# Escherichia coli Cell division protein FtsP (ftsP) [P26648]

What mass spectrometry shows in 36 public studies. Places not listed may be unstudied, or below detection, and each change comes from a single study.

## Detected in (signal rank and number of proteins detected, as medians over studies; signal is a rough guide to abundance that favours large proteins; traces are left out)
cultured cells: no. 1100 of 2000 (29 studies, middle half 970 to 1200)
cultured cells (Escherichia coli with Escherichia virus T7): no. 1500 of 2700 (1 study)
cultured cells (Escherichia coli with Escherichia phage hildybeyeler): no. 1600 of 2400 (1 study)
biofilm: no. 1600 of 2400 (1 study)

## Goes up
Escherichia coli K-12 MG1655 cells grown in Gutnick minimal medium and nitrogen-starved for 24 h; hfq deletion vs wild type: 1.6-fold (n=3)
Escherichia coli ATCC 25922 grown to early stationary phase in Mueller-Hinton broth; nitroxoline-resistant mutant M10 vs wild type: 1.9-fold (n=4)
Escherichia coli K-12 MG1655 cells in late stationary phase LB culture; tsp deletion vs wild type: 1.6-fold (n=3)
human SNU-C5 colorectal cancer cells; EPEC-1 TirAA infection (2 h) vs uninfected: 7.4-fold (n=2)

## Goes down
Escherichia coli W3110 Δrha cells carrying a rhamnose-inducible expression vector, grown in LB; periplasmic hGH production (DsbA signal peptide) vs empty vector: 1.5-fold (n=3)
Escherichia coli BLR(DE3) cells grown in Luria Bertani broth; stationary phase (22 h) vs exponential phase (3 h): 4.8-fold (n=5)

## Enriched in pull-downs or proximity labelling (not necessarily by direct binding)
pull-downs from Escherichia coli MG1655 lysate with immobilized DXPS-ABP 1 adducts; DXPS-ABP 1 adduct pull-down vs biotin control: 2.6-fold (n=3, technical repeats)